# NUP153, Nucleoporin 153, Chlorocebus sabaeus

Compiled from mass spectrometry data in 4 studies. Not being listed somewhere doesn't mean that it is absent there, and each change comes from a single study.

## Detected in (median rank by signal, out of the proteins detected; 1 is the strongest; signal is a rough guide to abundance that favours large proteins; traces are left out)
Vero E6 cells [no. 760 of 5100 (2 studies, 450 to 1100)]
COS-7 cells [no. 1400 of 7900 (1 study)]
Vero E6 cells (Chlorocebus sabaeus with Severe acute respiratory syndrome coronavirus 2) [no. 1200 of 4400 (3 studies, 460 to 1300)]